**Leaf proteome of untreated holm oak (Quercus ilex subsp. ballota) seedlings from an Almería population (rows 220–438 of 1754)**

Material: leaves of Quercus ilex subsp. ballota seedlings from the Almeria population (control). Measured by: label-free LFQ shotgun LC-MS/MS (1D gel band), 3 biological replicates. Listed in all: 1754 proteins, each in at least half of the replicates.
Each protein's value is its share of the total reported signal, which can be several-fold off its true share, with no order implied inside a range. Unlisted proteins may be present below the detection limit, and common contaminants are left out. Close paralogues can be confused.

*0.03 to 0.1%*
qilexprot_10277argCAGPR1.2.1.38GO:004668 (qilexprot_10277); qilexprot_10351FBP19Peptidyl-prolyl (qilexprot_10351); qilexprot_11388RAD23DUbiquitin (qilexprot_11388); qilexprot_11703DJA6Chaperone (qilexprot_11703); qilexprot_12436catCatalase1.11.1.6GO:000 (qilexprot_12436); qilexprot_13319TL20.3Thylakoid (qilexprot_13319); qilexprot_13345eif3gEukaryotic (qilexprot_13345); qilexprot_13398PSMB8Proteasome (qilexprot_13398); qilexprot_13782pepNAminopeptidase (qilexprot_13782); qilexprot_13916GORGlutathione (qilexprot_13916); qilexprot_14924clcDCarboxymethylenebuten (qilexprot_14924); qilexprot_16025At2g39050At2g39050/T7F6.2 (qilexprot_16025); qilexprot_16269PGMPPhosphoglucomutase (qilexprot_16269); qilexprot_16576MDAR5Monodehydroascorbate (qilexprot_16576); qilexprot_16696PPD3PsbP (qilexprot_16696); qilexprot_16827pepNAminopeptidase (qilexprot_16827); qilexprot_17891HPRHydroxypyruvate (qilexprot_17891).
qilexprot_19028PAB8Polyadenylate-binding (qilexprot_19028); qilexprot_19368RBP45Polyadenylate-bindin (qilexprot_19368); qilexprot_19716CYP38Peptidyl-prolyl (qilexprot_19716); qilexprot_19886PSAT1Phosphoserine (qilexprot_19886); qilexprot_19946acoBPyruvate (qilexprot_19946); qilexprot_20000aroES-formylglutathione (qilexprot_20000); qilexprot_20347dapHHexapeptide (qilexprot_20347); qilexprot_20729ATP5DATP (qilexprot_20729); qilexprot_21460ATX1Copper (qilexprot_21460); qilexprot_21766SDH5Succinate (qilexprot_21766); qilexprot_22082atpFATP (qilexprot_22082); qilexprot_22286efpElongation (qilexprot_22286); qilexprot_22636STIP1Stress-induced-phosp (qilexprot_22636); qilexprot_23618CHIA1Endochitinase (qilexprot_23618); qilexprot_24541At5g48020Non-heme (qilexprot_24541); qilexprot_25839blmGNAD-dependent (qilexprot_25839); qilexprot_26311AILP1Aluminum (qilexprot_26311).
qilexprot_29639agpLADP-glucose (qilexprot_29639); qilexprot_30792GSTL3Glutathione (qilexprot_30792); qilexprot_31131agpADP-glucose (qilexprot_31131); qilexprot_31241gyaRGlyoxylate (qilexprot_31241); qilexprot_33440MTN15'-methylthioadenosin (qilexprot_33440); qilexprot_34563IDH1Isocitrate (qilexprot_34563); qilexprot_35171bt2ADP-glucose (qilexprot_35171); qilexprot_35251TIC40Protein (qilexprot_35251); qilexprot_35756dlstDihydrolipoyllysine-r (qilexprot_35756); qilexprot_38354rf2cCytosolic (qilexprot_38354); qilexprot_38802bioAAminotransferase2.6.1 (qilexprot_38802); qilexprot_3916CBSX3CBS (qilexprot_3916); qilexprot_4070PSBRPhotosystem (qilexprot_4070); qilexprot_41647cbbERibulose-phosphate (qilexprot_41647); qilexprot_42055PBF1Proteasome (qilexprot_42055); qilexprot_4440DHAR2Dehydroascorabte (qilexprot_4440); qilexprot_45151gst1Glutathione (qilexprot_45151).
qilexprot_45536FTSZ1Cell (qilexprot_45536); qilexprot_46000CHI3Probable (qilexprot_46000); qilexprot_49163ASP3Aspartate (qilexprot_49163); qilexprot_49485CAP10BChlorophyll (qilexprot_49485); qilexprot_50CLPB3Chaperone (qilexprot_50); qilexprot_51949hibch3-hydroxyisobutyryl- (qilexprot_51949); qilexprot_55307HSP22Small (qilexprot_55307); qilexprot_55850ACT7Actin-73.1.2.15GO:001 (qilexprot_55850); qilexprot_56634trxAThioredoxin-15.3.4.1 (qilexprot_56634); qilexprot_58095clpPATP-dependent (qilexprot_58095); qilexprot_58471ENH1Putative (qilexprot_58471); qilexprot_58693ltpNon-specific (qilexprot_58693); qilexprot_59923APX2Ascorbate (qilexprot_59923); qilexprot_60155AIPAuxin-induced (qilexprot_60155); qilexprot_61269fbp1Fructose-1 (qilexprot_61269); qilexprot_61544GLB1Nitrogen (qilexprot_61544); qilexprot_61664sufCIron-sulfur (qilexprot_61664).
qilexprot_61791nuo40NADH (qilexprot_61791); qilexprot_62857At3g23600AT3g23600/MDB19_ (qilexprot_62857); qilexprot_65736pgkPhosphoglycerate (qilexprot_65736); qilexprot_66905CXE1CXE (qilexprot_66905); qilexprot_67058iolSAldo/keto (qilexprot_67058); qilexprot_67426CAD1Cinnamyl (qilexprot_67426); qilexprot_67436RPL150S (qilexprot_67436); qilexprot_67452HaploopQuinone (qilexprot_67452); qilexprot_67507PAP13Probable (qilexprot_67507); qilexprot_67740STR1Thiosulfate/3-mercapt (qilexprot_67740); qilexprot_67864f3h1Flavanone (qilexprot_67864); qilexprot_68220acy1Aminoacylase-13.5.1.1 (qilexprot_68220); qilexprot_6828PPOX1Protoporphyrinogen (qilexprot_6828); qilexprot_68348SEO1Sieve (qilexprot_68348); qilexprot_68874PPD6PsbP (qilexprot_68874); qilexprot_70617FBPFructose-1 (qilexprot_70617); qilexprot_70972Os08g0238200Os08g0238200 (qilexprot_70972).
qilexprot_71234rfbBUDP-sulfoquinovose (qilexprot_71234); qilexprot_71289PSAFPhotosystem (qilexprot_71289); qilexprot_71527msrPeptide-methionine (qilexprot_71527); qilexprot_71551ubqBUbiquitin-60S (qilexprot_71551); qilexprot_71801GSTGlutathione (qilexprot_71801); qilexprot_7243aldhAldehyde (qilexprot_7243); qilexprot_74210BnaA06g15400DBnaA06g15400 (qilexprot_74210); qilexprot_7499lhcb5Chlorophyll (qilexprot_7499); qilexprot_75694gsaGSA5.4.3.8GO:0006779 (qilexprot_75694); qilexprot_7626dnaKHeat (qilexprot_7626); qilexprot_77592At4g09670Uncharacterized (qilexprot_77592); qilexprot_77876Lysine (qilexprot_77876); qilexprot_7876AFRRMonodehydroascorbate (qilexprot_7876); qilexprot_78823PAE1Proteasome (qilexprot_78823); qilexprot_79731CHIBasic (qilexprot_79731); qilexprot_8034pgamPhosphoglycerate (qilexprot_8034); qilexprot_8575fhsC-1-tetrahydrofolate (qilexprot_8575).
qilexprot_9608cbbERibulose-phosphate (qilexprot_9608); qilexprot_9885At1g47710Serpin-ZX2.7.11.1 (qilexprot_9885).

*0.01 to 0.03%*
qilexprot_10630ymdBO-acetyl-ADP-ribose (qilexprot_10630); qilexprot_10826gbf1Gbf1 (qilexprot_10826); qilexprot_10884TIC62Protein (qilexprot_10884); qilexprot_11295PRPerakine (qilexprot_11295); qilexprot_11680PDHAPyruvate (qilexprot_11680); qilexprot_12547cs1Cysteine (qilexprot_12547); qilexprot_14050GLO1Peroxisomal (qilexprot_14050); qilexprot_14070aldFructose-bisphosphate (qilexprot_14070); qilexprot_14300CHLIMagnesium-chelatase (qilexprot_14300); qilexprot_14850ATPCATP (qilexprot_14850); qilexprot_1610LPD2Dihydrolipoyl (qilexprot_1610); qilexprot_16282acnAAconitase4.2.1.3GO:00 (qilexprot_16282); qilexprot_16395atpAV-type (qilexprot_16395); qilexprot_17020At2g01190Octicosapeptide/ (qilexprot_17020); qilexprot_17260VATAV-type (qilexprot_17260); qilexprot_178lat1Acetyltransferase (qilexprot_178); qilexprot_19509NLP3Omega-amidase (qilexprot_19509); qilexprot_19599DEGP8Protease (qilexprot_19599); qilexprot_20787sqdBUridine (qilexprot_20787); qilexprot_22237PAP12Probable (qilexprot_22237); qilexprot_22406KAS13-oxoacyl-[acyl-carri (qilexprot_22406); qilexprot_23677p69RF2OG-Fe(II) (qilexprot_23677); qilexprot_23804IAP75Protein (qilexprot_23804); qilexprot_24477metMethionine (qilexprot_24477); qilexprot_27654F15D2.25Metallo-beta-lact (qilexprot_27654); qilexprot_28888psbDPhotosystem (qilexprot_28888); qilexprot_29045dmdAProtein (qilexprot_29045); qilexprot_29116RBP1Putative (qilexprot_29116).
qilexprot_29319HINT1Adenylylsulfatase (qilexprot_29319); qilexprot_29428BnaC05g13240DBnaC05g13240 (qilexprot_29428); qilexprot_29525PURAAdenylosuccinate (qilexprot_29525); qilexprot_29912ubiEUbiquinone/menaquinon (qilexprot_29912); qilexprot_30500thylakoid (qilexprot_30500); qilexprot_31600At1g74640Alpha/beta-Hydro (qilexprot_31600); qilexprot_33825qorQuinone (qilexprot_33825); qilexprot_33977MPPMitochondrial-processi (qilexprot_33977); qilexprot_34141trNAD(P)-binding (qilexprot_34141); qilexprot_34188RPN1126S (qilexprot_34188); qilexprot_34927adkAdenylate (qilexprot_34927); qilexprot_34977gst1Glutathione (qilexprot_34977); qilexprot_35013apipMTRu-1-P (qilexprot_35013); qilexprot_35062GAMMACAL2Gamma (qilexprot_35062); qilexprot_35578dapCAminotransferase2.6.1 (qilexprot_35578); qilexprot_36038hsp2Small (qilexprot_36038); qilexprot_38489PYD1Dihydropyrimidine (qilexprot_38489); qilexprot_38494PREP1Presequence (qilexprot_38494); qilexprot_38562DAPLL-diaminopimelate (qilexprot_38562); qilexprot_38653sdh1Succinate (qilexprot_38653); qilexprot_38778PAD1Proteasome (qilexprot_38778); qilexprot_39041PDX13Pyridoxal (qilexprot_39041); qilexprot_39121RPS20B40S (qilexprot_39121); qilexprot_41195AIPAuxin-induced (qilexprot_41195); qilexprot_41437glsFGlutamate (qilexprot_41437); qilexprot_41472CRBCSP41-bGO:0000272 (qilexprot_41472); qilexprot_41839Sb04g005880Putative (qilexprot_41839); qilexprot_41884IMDH23-isopropylmalate (qilexprot_41884).
qilexprot_4195NIFS1Cysteine (qilexprot_4195); qilexprot_42083nbp1Polyadenylate-binding (qilexprot_42083); qilexprot_42866HOPHeat (qilexprot_42866); qilexprot_438cyp1PPIase5.2.1.8GO:0048364 (qilexprot_438); qilexprot_4404APS2ATP (qilexprot_4404); qilexprot_44639pgkPhosphoglycerate (qilexprot_44639); qilexprot_45526frk1Fructokinase2.7.1.4GO (qilexprot_45526); qilexprot_46354scsASuccinyl-CoA (qilexprot_46354); qilexprot_46669nab1Glycine-rich (qilexprot_46669); qilexprot_48995MPPMitochondrial-processi (qilexprot_48995); qilexprot_49794tef1Translation (qilexprot_49794); qilexprot_50278NPQ4Photosystem (qilexprot_50278); qilexprot_50659pteEnoyl-ACP (qilexprot_50659); qilexprot_50910karKetol-acid (qilexprot_50910); qilexprot_51365PGDH1D-3-phosphoglycerate (qilexprot_51365); qilexprot_52098TCM_037425Eukaryotic (qilexprot_52098); qilexprot_52513TL1Thaumatin-like (qilexprot_52513); qilexprot_52720dlst2-oxoglutarate (qilexprot_52720); qilexprot_5488RCOM_1102050Oxidoreductase (qilexprot_5488); qilexprot_55310oas7Cysteine (qilexprot_55310); qilexprot_55353UPPUracil (qilexprot_55353); qilexprot_55364gapAGlyceraldehyde-3-phos (qilexprot_55364); qilexprot_5567gloAGlyoxalase (qilexprot_5567); qilexprot_56886fnrFerredoxin--NADP (qilexprot_56886); qilexprot_57170SODSuperoxide (qilexprot_57170); qilexprot_57713ADT1Glyoxalase (qilexprot_57713); qilexprot_58358bll6335Bll6335 (qilexprot_58358); qilexprot_58404AKR4C9Aldo-keto (qilexprot_58404).
qilexprot_58702IM30Membrane-associated (qilexprot_58702); qilexprot_60053popPolyphenol (qilexprot_60053); qilexprot_60991PAB2Polyadenylate-binding (qilexprot_60991); qilexprot_62609CNL06470Clavaminate (qilexprot_62609); qilexprot_63185SODASuperoxide (qilexprot_63185); qilexprot_63553catCatalase1.11.1.6GO:000 (qilexprot_63553); qilexprot_64729PMPCMitochondrial (qilexprot_64729); qilexprot_65354PSBQ2Oxygen-evolving (qilexprot_65354); qilexprot_65697At2g34460Uncharacterized (qilexprot_65697); qilexprot_6746DCUPUroporphyrinogen (qilexprot_6746); qilexprot_67493apgMPhosphoglycerate (qilexprot_67493); qilexprot_68112gmdhMalate (qilexprot_68112); qilexprot_6836MSIPutative (qilexprot_6836); qilexprot_68626fkbp4Peptidyl-prolyl (qilexprot_68626); qilexprot_68821ptpAProlyl (qilexprot_68821); qilexprot_6940pdhCDihydrolipoyllysine-re (qilexprot_6940); qilexprot_71502OVA6Proline--tRNA (qilexprot_71502); qilexprot_71766fusAElongation (qilexprot_71766); qilexprot_72590PHYPADRAFT_48298Predicted (qilexprot_72590); qilexprot_72910rps530S (qilexprot_72910); qilexprot_73695groEL60 (qilexprot_73695); qilexprot_74107TIF3F1Eukaryotic (qilexprot_74107); qilexprot_74942hgdHomogentisate (qilexprot_74942); qilexprot_77025MNR1(+)-neomenthol (qilexprot_77025); qilexprot_77337At3g56130AT3g56130/F18O21 (qilexprot_77337); qilexprot_77526At5g38900FrnE (qilexprot_77526); qilexprot_77853gpxGlutathione (qilexprot_77853); qilexprot_77996IDH1Isocitrate (qilexprot_77996).
qilexprot_78188bcpACarboxyvinyl-carboxyp (qilexprot_78188); qilexprot_808gsaGSA5.4.3.8GO:0006779 (qilexprot_808); qilexprot_8378RAP4040S (qilexprot_8378).